Tor1a – Torsin-1A in Rattus norvegicus

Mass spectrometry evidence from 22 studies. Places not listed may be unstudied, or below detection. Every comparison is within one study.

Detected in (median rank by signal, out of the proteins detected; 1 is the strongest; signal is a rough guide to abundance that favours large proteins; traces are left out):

* bone marrow mesenchymal stromal cells | rank 310 of 7300 (1 study)
* INS-1E cells | rank 650 of 10000 (1 study)
* INS-1 832/13 cells | rank 1500 of 3200 (1 study)
* neurointermediate lobe of pituitary | rank 2700 of 7400 (2 studies, 1800 to 3600)
* liver | rank 2300 of 3700 (7 studies, 1700 to 3000)
* prostate | rank 2400 of 3900 (1 study)
* cultured neuronal cells | rank 3200 of 6300 (1 study)
* INS-1 cells | rank 3100 of 5000 (1 study)
* brain | rank 3600 of 6100 (2 studies, 1700 to 5500)
* NR8383 cells | rank 3900 of 6000 (1 study)
* spinal cord | rank 4300 of 6900 (2 studies, 4100 to 4600)

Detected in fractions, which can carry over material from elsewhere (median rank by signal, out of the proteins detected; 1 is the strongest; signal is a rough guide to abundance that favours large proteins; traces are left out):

* INS-1E cells, membranes | rank 290 of 9300 (1 study)
* INS-1E cells, nucleus | rank 1200 of 9300 (1 study)
* liver, microsomes | rank 1300 of 5400 (1 study)

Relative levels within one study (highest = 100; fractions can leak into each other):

* fractions of INS-1E cells: membranes 100, whole 41, nucleus 27, cytoplasm 2

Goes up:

* angiotumoroid (tumor cells plus microvascular fragments) vs microvascular fragment spheroid [angiotumoroids of primary rat breast tumor cells co-cultured with adipose-derived microvascular fragments in low-attachment culture vs spheroids of rat adipose-derived microvascular fragments grown in low-attachment culture]: 1.5x (n=4)

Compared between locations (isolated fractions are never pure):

* cytoplasm vs total lysate [Rattus norvegicus INS-1E cells]: 35x lower (n=3)
* membrane fraction vs total lysate [Rattus norvegicus INS-1E cells]: 1.9x higher (n=3)
* nucleus vs total lysate [Rattus norvegicus INS-1E cells]: 1.6x lower (n=3)